C4B63_14g37 (RanBD1 domain-containing protein) in Trypanosoma cruzi

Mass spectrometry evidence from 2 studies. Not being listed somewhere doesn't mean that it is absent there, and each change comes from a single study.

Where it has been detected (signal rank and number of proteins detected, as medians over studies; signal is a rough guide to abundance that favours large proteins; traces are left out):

cultured cells (Trypanosoma cruzi with Rattus norvegicus) [no. 340 of 3100 (1 study)]
cultured cells [no. 860 of 3200 (1 study)]

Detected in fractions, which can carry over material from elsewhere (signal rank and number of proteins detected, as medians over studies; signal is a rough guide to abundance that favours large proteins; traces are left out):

cultured cells, soluble fraction [no. 250 of 2000 (1 study)]

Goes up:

amastigotes vs epimastigotes [Trypanosoma cruzi Sylvio X10 amastigotes purified from infected H9-C2 cardiomyocyte cultures vs Trypanosoma cruzi Sylvio X10 epimastigotes from axenic culture]: 2.4-fold (n=4)
cell-derived trypomastigotes vs epimastigotes [Trypanosoma cruzi Sylvio X10 cell culture-derived trypomastigotes from infected H9-C2 cardiomyocyte cultures vs Trypanosoma cruzi Sylvio X10 epimastigotes from axenic culture]: 1.5-fold (n=4)